== Sorbin and SH3 domain containing 1 (SORBS1) in Equus caballus ==

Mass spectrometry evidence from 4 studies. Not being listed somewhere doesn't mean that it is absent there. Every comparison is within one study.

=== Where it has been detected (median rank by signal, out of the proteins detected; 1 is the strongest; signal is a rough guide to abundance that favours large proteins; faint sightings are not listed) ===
* right ventricle [#490 of 4600 (1 study)]
* left ventricle [#500 of 3600 (2 studies, 470 to 540)]
* right atrium [#520 of 3900 (2 studies, 480 to 560)]
* left atrium [#520 of 3100 (3 studies, 470 to 1500)]
* deep digital flexor tendon [#720 of 3900 (1 study)]
* superficial digital flexor tendon [#970 of 4600 (1 study)]
* common digital extensor tendon [#1000 of 3800 (1 study)]

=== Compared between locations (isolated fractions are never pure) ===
* Equus caballus | deep digital flexor tendon vs common digital extensor tendon | 1.6x higher (n=19)